Title: PDCD4 (Programmed cell death protein 4), Sus scrofa

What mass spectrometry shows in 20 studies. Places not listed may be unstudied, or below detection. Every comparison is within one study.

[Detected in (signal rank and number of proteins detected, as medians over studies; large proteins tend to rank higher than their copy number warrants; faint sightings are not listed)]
  pituitary gland — rank 450 of 6400 (1 study)
  granulosa cells — rank 430 of 3700 (2 studies, 200 to 650)
  pancreas — rank 730 of 6500 (2 studies, 580 to 880)
  pancreatic ductal organoids — rank 850 of 8300 (1 study)
  distal colon — rank 720 of 3200 (1 study)
  peripheral blood mononuclear cells — rank 700 of 2800 (1 study)
  small intestine submucosa — rank 610 of 1300 (1 study)
  jejunum — rank 1000 of 3500 (1 study)
  liver — rank 1700 of 5600 (1 study)
  jejunum — rank 820 of 1300 (1 study)
  proximal colon — rank 1400 of 3500 (1 study)
  artery — rank 1100 of 2100 (1 study)
  airway leukocytes — rank 1100 of 2400 (1 study)
  lung — rank 1600 of 4600 (1 study)
  ileum — rank 1400 of 3300 (1 study)
  longissimus dorsi muscle — rank 1900 of 5100 (1 study)
  breast — rank 1300 of 2200 (1 study)
  stomach pylorus — rank 1500 of 3000 (1 study)
  kidney — rank 1600 of 3300 (1 study)
  vocal fold — rank 1100 of 1600 (1 study)
  lung lower lobe — rank 1600 of 3200 (1 study)
  cecum — rank 1800 of 3500 (1 study)
  lung — rank 2000 of 4200 (2 studies, 1300 to 2600)
  lung upper lobe — rank 1700 of 2900 (1 study)
  duodenum — rank 2000 of 3500 (1 study)
  endometrium — rank 2500 of 5100 (1 study)
  left atrium — rank 2700 of 5200 (1 study)
  right atrium — rank 2800 of 5200 (1 study)
  right ventricle — rank 2900 of 5000 (1 study)
  left ventricle — rank 2900 of 5000 (1 study)

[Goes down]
  6 months vs 0 months old, large-body Lijiang pigs — longissimus dorsi muscle of large-body Lijiang pigs — 2x (n=3)